Homo sapiens B4DL07, ATP-binding cassette sub-family D member 3

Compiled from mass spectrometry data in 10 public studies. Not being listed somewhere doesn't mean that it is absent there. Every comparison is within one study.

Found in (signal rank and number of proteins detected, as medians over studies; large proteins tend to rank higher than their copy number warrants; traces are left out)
  GAMG cells | no. 1400 of 7400 (1 study)
  liver microtissues | no. 700 of 1300 (1 study)
  craniopharyngioma | no. 1500 of 5300 (1 study)
  coronary artery smooth muscle cells | no. 1800 of 3600 (2 studies, 1700 to 1800)
  T24 cells | no. 2300 of 5700 (1 study)
  U-87 MG cells | no. 2600 of 7400 (1 study)
  blood platelets | no. 2100 of 4100 (1 study)
  T2 cells | no. 2700 of 4700 (1 study)

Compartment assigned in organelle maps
  peroxisome | HEK293 cells

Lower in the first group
  surface proteins of human monocyte-derived macrophages differentiated in culture from CD14+ blood monocytes; interferon gamma (M1 polarisation) vs M-CSF-only control: 1.6x (n=2)